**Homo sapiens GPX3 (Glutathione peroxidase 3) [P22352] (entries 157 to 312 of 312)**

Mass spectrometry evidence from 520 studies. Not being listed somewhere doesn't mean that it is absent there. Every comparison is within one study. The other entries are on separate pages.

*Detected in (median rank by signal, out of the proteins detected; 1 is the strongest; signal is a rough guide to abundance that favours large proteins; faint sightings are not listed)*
* right ventricle myocardium [no. 1400 of 2600 (1 study)]
* semen [no. 1100 of 1800 (1 study)]
* pancreatic stroma [no. 1200 of 2000 (1 study)]
* HFF-1 cells [no. 2200 of 6500 (2 studies, 1300 to 3200)]
* soleus muscle [no. 2000 of 4700 (2 studies, 1600 to 2300)]
* jejunal mucosa [no. 2400 of 6400 (1 study)]
* vertebra bone marrow [no. 2200 of 5400 (1 study)]
* CD4+CCR6+ T cells [no. 2100 of 5000 (1 study)]
* pancreatic islets [no. 2500 of 6900 (1 study)]
* melanoma tumor [no. 1600 of 2700 (1 study)]
* liver [no. 2100 of 4800 (17 studies, middle half 1300 to 2700)]
* medulloblastoma tumor [no. 2800 of 8300 (1 study)]
* small airway [no. 1600 of 2600 (1 study)]
* alveolar type 2 epithelial cells [no. 1600 of 2600 (1 study)]
* LP-1 cells [no. 2900 of 8100 (1 study)]
* prostate [no. 2300 of 4700 (2 studies, 580 to 4100)]
* cartilage chondrocytes [no. 1900 of 3100 (1 study)]
* honeycomb cyst airway [no. 2100 of 3500 (1 study)]
* tumor [no. 2900 of 6200 (1 study)]
* medulloblastoma [no. 3200 of 7700 (2 studies, 2700 to 3600)]
* exocrine pancreas parenchyma [no. 2800 of 5900 (1 study)]
* spleen [no. 2100 of 3200 (1 study)]
* colon organoids [no. 3200 of 7500 (1 study)]
* placental villi [no. 2200 of 3200 (1 study)]
* liver spheroids [no. 3000 of 5900 (1 study)]
* colorectal adenoma [no. 3100 of 6300 (2 studies, 2300 to 3900)]
* pelvis bone marrow [no. 3000 of 5500 (1 study)]
* retina [no. 2600 of 4100 (2 studies, 1300 to 4000)]
* endometrium [no. 2600 of 4000 (1 study)]
* blood neutrophils [no. 2700 of 4100 (2 studies, 1900 to 3400)]
* Huh7 xenograft tumor (Homo sapiens with Mus musculus) [no. 2800 of 4400 (1 study)]
* Ewing sarcoma xenograft tumors (Homo sapiens with Mus musculus) [no. 3200 of 5600 (1 study)]
* colon goblet cells [no. 3500 of 6800 (1 study)]
* exocrine pancreas [no. 3700 of 6700 (1 study)]
* brain [no. 3600 of 6300 (1 study)]
* glioblastoma [no. 4200 of 8300 (2 studies, 3200 to 5100)]
* OPM-2 cells [no. 4200 of 8100 (1 study)]
* Merkel cell carcinoma xenograft tumor (Homo sapiens with Mus musculus) [no. 4900 of 11000 (1 study)]
* Burkitt lymphoma tumor [no. 3300 of 4900 (1 study)]
* skin organoid epidermis [no. 4100 of 7100 (1 study)]
* placenta barrier model [no. 4200 of 7000 (1 study)]
* colorectal cancer organoids [no. 4100 of 6400 (1 study)]
* valve interstitial cells [no. 4500 of 7600 (1 study)]
* Huh7 cells [no. 4600 of 7400 (1 study)]
* blood outgrowth endothelial cells [no. 5000 of 8300 (1 study)]

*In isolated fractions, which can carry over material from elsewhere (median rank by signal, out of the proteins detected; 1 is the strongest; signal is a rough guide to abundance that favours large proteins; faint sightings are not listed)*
* kidney tubulointerstitium, extracellular matrix-enriched fraction [no. 13 of 1500 (1 study)]
* kidney tubulointerstitium, cellular fraction [no. 30 of 2000 (1 study)]
* glomerulus, extracellular matrix-enriched fraction [no. 26 of 1100 (1 study)]
* aqueous humor, depleted of abundant proteins [no. 38 of 530 (1 study)]
* vitreous humor, depleted of abundant proteins [no. 25 of 210 (1 study)]
* glomerulus, cellular fraction [no. 99 of 2300 (1 study)]
* iPSC-derived cardiomyocytes, culture medium [no. 83 of 1500 (1 study)]
* HBEC3-KT cells, culture medium [no. 54 of 460 (1 study)]
* MDA-MB-231 cells, extracellular vesicles [no. 77 of 860 (3 studies, 71 to 290)]
* HBEC34-KT cells, culture medium [no. 120 of 1400 (1 study)]
* T cells, extracellular vesicles [no. 83 of 560 (1 study)]
* blood plasma, depleted of abundant proteins [no. 97 of 640 (24 studies, middle half 88 to 120)]
* blood serum, depleted of abundant proteins [no. 100 of 680 (10 studies, middle half 82 to 120)]
* blood plasma, depleted of abundant proteins (Homo sapiens with Salmonella enterica) [no. 76 of 350 (1 study)]
* amniotic fluid, extracellular vesicles [no. 260 of 3400 (3 studies, 230 to 450)]
* urine, extracellular vesicles [no. 260 of 2200 (4 studies, 150 to 500)]
* palmar fascia, decellularized extracellular matrix [no. 120 of 430 (1 study)]
* salivary pellicle, 3-min pellicle [no. 120 of 440 (1 study)]
* MDA-MB-231 cells, exosomes [no. 160 of 530 (1 study)]
* blood plasma, extracellular vesicles [no. 210 of 930 (3 studies, 180 to 220)]
* aorta, anion exchange early peak [no. 250 of 1200 (1 study)]
* lung, insoluble fraction [no. 270 of 1400 (1 study)]
* lung, soluble fraction [no. 360 of 2300 (1 study)]
* cerebrospinal fluid, extracellular vesicles [no. 270 of 1300 (1 study)]
* aorta, whole extract [no. 280 of 1200 (1 study)]
* MCF7 cells, extracellular vesicles [no. 250 of 940 (1 study)]
* retina, extracellular vesicles [no. 300 of 1300 (1 study)]
* cerebrospinal fluid, bead-enriched fraction [no. 350 of 1500 (1 study)]
* cerebrospinal fluid, depleted of abundant proteins [no. 350 of 1400 (2 studies, 130 to 570)]
* aorta, anion exchange late peak [no. 330 of 1200 (1 study)]
* iPSC-derived astrocytes, culture medium [no. 550 of 3100 (1 study)]
* Man-13 embryonic stem cells, culture medium [no. 490 of 2300 (1 study)]
* aorta, heparin cation exchange peak [no. 540 of 1900 (1 study)]
* PC-3 cells, extracellular vesicles [no. 940 of 3600 (1 study)]
* KE-37 cells, centrosomes [no. 870 of 3000 (1 study)]

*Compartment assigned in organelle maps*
* nucleus (UniProt gives secreted) [NCI-H2009 cells]

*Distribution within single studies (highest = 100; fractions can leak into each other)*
* haematopoietic and lymphoid cancer cell lines 100, thyroid cancer cells 56, bone cancer cell lines 47, large intestine cancer cell lines 44, down to pleura cancer cell lines 16
* HCC2157 cells 100, HCC1599 cells 30, SUM185PE cells 21, HCC1937 cells 20, down to MDA-MB-468 cells 15
* COG-LL-394h cells 100, ALL-PO cells 87, CCRF-SB cells 65, 697 cells 64, down to P30-OHKUBO cells 23
* mature scar 100, fibroblastic foci 86, lung alveoli 35
* white adipose tissue 100, stromal vascular fraction 19
* gastric tumor stroma 100, gastric tumor tissue immune cells 31, gastric tumor tissue 13
* fractions of aorta: whole extract 100, anion exchange late peak 44, heparin cation exchange peak 38
* fractions of MDA-MB-231 cells: small extracellular vesicles 100, large extracellular vesicles 34, motile vesicles 10, blebbisomes 7

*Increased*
* osteogenic induction for 14 days vs growth medium (day 0), mock control cells — human ASC/TERT1 adipose-derived mesenchymal stem cells carrying an empty vector — quantified only in mock day 14 (n=3)
* osteogenic induction for 14 days vs growth medium (day 0), control shRNA cells — human ASC/TERT1 adipose-derived mesenchymal stem cells carrying a control shRNA vector — quantified only in shCtrl day 14 (n=3)
* COVID-19 pneumonia vs healthy donors — Top14 abundant-protein-depleted blood plasma from adult humans — 1.8-fold (n=10)
* wild-type toxigenic S. Typhi infection at diagnosis vs baseline before infection — immunodepleted blood plasma of adult volunteers in a typhoid challenge study — 1.5-fold (n=10)
* adipogenic differentiation (14 days) vs undifferentiated — human bone marrow-derived mesenchymal stromal cells expanded in culture — 3.4-fold (n=5)
* active MSC-EV preparations vs platelet lysate EV control — extracellular vesicles from conditioned medium of human bone marrow mesenchymal stromal cells vs extracellular vesicles prepared from unconditioned platelet lysate-supplemented culture medium — 2.4-fold (n=3)
* 1% blood spike-in vs no blood — cerebrospinal fluid from human donors — 2.5-fold (n=4)
* subarachnoid hemorrhage vs control — cerebrospinal fluid from human patients — 1.4-fold (n=4)
* colorectal cancer vs adenoma — colorectal carcinoma tissue vs colorectal adenoma tissue — 2.2-fold (n=30)
* L37AY40A mutant anastellin (30 µM, 24 h) vs untreated — conditioned basal media from primary human coronary artery smooth muscle cells — 1.7-fold (n=3)
* doxycycline-induced EWSR1-FLI1 knockdown vs untreated — human EW-7 Ewing sarcoma cells with doxycycline-inducible EWSR1-FLI1 shRNA — 2.3-fold (n=3)
* differentiated glioma cells vs glioma stem-like cells — conditioned medium of patient-derived human glioblastoma cell lines MGG4, MGG6 and MGG8 — 15-fold (n=3)
* PRMT6 knockout vs wild type — human HepG2 cells — 1.7-fold (n=3)
* PRMT6 knockout vs none, both in JMJD5 knockout cells — human HepG2 cells — 1.8-fold (n=3)
* replicative senescent vs proliferative — NP-40-insoluble fraction of human IMR90 lung fibroblasts — 1.9-fold (n=4)
* replicative senescent vs proliferative, both ATP-supplemented — NP-40-insoluble fraction of human IMR90 lung fibroblasts — 2.1-fold (n=4)
* hydrogen peroxide (2 h, lysed 24 h later) vs untreated — proliferative early-passage human IMR90 lung fibroblasts — 1.7-fold (n=3)
* imatinib-resistant ImR vs parental K562, both drug-free — human K562 chronic myeloid leukemia cells and their imatinib-resistant derivative ImR — 3.6-fold (n=4)
* lymphocyte-rich hepatocellular carcinoma vs adjacent normal tissue — formalin-fixed paraffin-embedded liver tissue from patients with hepatocellular carcinoma — 1.9-fold (n=13)
* compound T (48 h) vs DMSO — human LNCaP cells — quantified only in LNCaP T (n=3)
* E14 (1 µM, 18 h) vs DMSO — human MM.1S multiple myeloma cells — 2.1-fold (n=4)
* RMC-7977 (168 h) vs DMSO — human PANC-1 pancreatic cancer cells — quantified only in RASi 168 h (n=3)
* acinar cell carcinoma vs normal — formalin-fixed paraffin-embedded pancreas tissue from people — 2.1-fold (n=9)
* pancreatic ductal adenocarcinoma vs normal — formalin-fixed paraffin-embedded pancreas tissue from people — 2.9-fold (n=9)
* EZH2 inhibitor vs DMSO — human SU-DHL-6 diffuse large B cell lymphoma cells — 1.8-fold (n=4)
* DOT1L inhibitor plus EZH2 inhibitor vs DMSO — human SU-DHL-6 diffuse large B cell lymphoma cells — 1.8-fold (n=4)
* hypoxia vs normoxia, both at pH 6.4 — human SW1222 colorectal cancer cells — 1.9-fold (n=3)
* MVA infection (12 h) vs mock-infected (12 h) — PMA-differentiated human THP-1 macrophages — 5.2-fold (n=2)
* MVA infection with cytosine arabinoside (12 h) vs mock-infected (12 h) — PMA-differentiated human THP-1 macrophages — 5.1-fold (n=2)
* recipients 4 weeks after transplantation vs donors before transplantation — urine of people in living kidney transplantation — 1.9-fold (n=23)
* recipients 1 year after transplantation vs donors before transplantation — urine of people in living kidney transplantation — 2.1-fold (n=4)
* reconditioning with whole blood vs decellularized — tissue-engineered human veins — 2.6-fold (n=15)

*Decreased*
* adrenocortical tumour vs normal adrenal tissue — adrenal gland tissue from children — 4.5-fold (n=32)
* term vs second trimester gestation — extracellular vesicles isolated from human amniotic fluid — 2.6-fold (n=6)
* 7 days storage vs immediate processing, citrate tube — large extracellular vesicles isolated from blood plasma of healthy adults — quantified only in Citrate 0 d (n=3)
* triple-negative breast tumor vs matched adjacent non-tumor tissue — surgically resected breast tissue from patients with triple-negative breast cancer — 2-fold (n=9)
* high-grade (degraded) vs low-grade (intact) cartilage from the same patients — chondrocytes freshly isolated from knee cartilage of people with osteoarthritis — 1.5-fold (n=68)
* colorectal cancer tumor vs adjacent normal tissue — colon tissue from colorectal cancer patients — 2.1-fold (n=45)
* Inflachromene (5 days) vs untreated — proliferative early-passage human IMR90 lung fibroblasts — 2-fold (n=3)
* iPSC 201B7 vs parental dermal fibroblasts — human induced pluripotent stem cells 201B7 vs human dermal fibroblasts HDF1388 in culture — 2.7-fold (n=3)
* 1000 nM PTN vs untreated — human iPSC-derived microglia-like cells — 1.7-fold (n=4)
* erdafitinib-resistant vs parental — human JMSU1 bladder cancer cells — 2.1-fold (n=3)
* chromophobe renal cell carcinoma tumour vs adjacent healthy kidney tissue — adjacent non-tumour kidney tissue from patients with chromophobe renal cell carcinoma — 16-fold (n=10)
* aortic valve stenosis vs mitral valve regurgitation — left ventricular myocardial tissue of human adults — 1.6-fold (n=17)
* hepatocellular carcinoma vs intrahepatic cholangiocarcinoma on normal liver — fresh-frozen tumour tissue from patients with liver or bile duct cancers — 5-fold (n=6)
* lung adenocarcinoma vs matched adjacent normal lung — surgically resected lung tissue from lung adenocarcinoma patients — 2.5-fold (n=22)
* palbociclib (7 days) vs DMSO — serum-free culture medium of human MDA-MB-231 breast cancer cells — 1.4-fold (n=3)
* pomalidomide (24 h) vs DMSO — human MM.1S multiple myeloma cells — 1.5-fold (n=2)
* day 3 vs day 0 of neuronal induction, 3D culture — human ReNcell neural stem cells differentiated into neurons — 2-fold (n=2)
* 8 weeks of resistance training vs before training, type II fibers — pooled type II muscle fibers from skeletal muscle of women — 1.6-fold (n=12)
* abrocitinib 4 weeks vs before treatment, lesional skin — skin tape strips from adults with moderate-to-severe atopic dermatitis, abrocitinib arm — 2.1-fold (n=11)
* periprosthetic joint infection vs non-infectious arthroplasty failure — sonicate fluid from arthroplasty components removed at revision surgery from people — 1.8-fold (n=24)
* fibroid vs myometrium — uterine fibroid tissue from women undergoing surgery vs uterine myometrium tissue from women undergoing surgery for uterine fibroids — 1.6-fold (n=39)

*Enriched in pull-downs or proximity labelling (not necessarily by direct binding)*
* anti-IGF2BP3 pull-down vs control IgG, tunicamycin — anti-IGF2BP3 or control IgG immunoprecipitates from human HCT116 cells — 20-fold (n=3)

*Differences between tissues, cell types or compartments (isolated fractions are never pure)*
* anion exchange late peak vs protein extract — guanidine-HCl extracts of thoracic aortic aneurysm tissue from patients — 2.3-fold lower (n=4)
* heparin cation exchange peak vs protein extract — guanidine-HCl extracts of thoracic aortic aneurysm tissue from patients — 2.4-fold lower (n=4)
* EV-rich SEC fraction vs bulk protein SEC fraction — Homo sapiens ascites — 4.9-fold lower (n=12)
* epithelium overlying fibroblastic foci vs IPF alveoli — laser-capture microdissected formalin-fixed lung tissue from humans — 1.7-fold lower (n=11)
* fibroblastic focus vs adjacent alveoli — Homo sapiens — 2.1-fold higher (n=6)
* fibroblastic foci vs IPF alveoli — laser-capture microdissected formalin-fixed lung tissue from humans — 1.8-fold higher (n=12)
* tumor cell regions vs cancer-associated fibroblast regions — Homo sapiens — 8.1-fold lower (n=3)
* MoVes vs small EVs — extracellular vesicles from human MDA-MB-231 breast cancer cells — 7.7-fold lower (n=3)
* islets vs exocrine tissue, non-pregnant — Homo sapiens — 1.8-fold higher (n=6)
* stroma vs tumor epithelium — Homo sapiens — 6.1-fold higher (n=15)
* visceral vs subcutaneous adipose tissue — Homo sapiens — 1.5-fold higher (n=32)
* whole adipose tissue vs stromal vascular fraction — Homo sapiens — 5.3-fold higher (n=7)

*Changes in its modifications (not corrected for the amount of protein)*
* K144 acetylation (P22352): KANSL2 knockout vs wild type — human JJN3 multiple myeloma cells — 2.3-fold lower (n=4)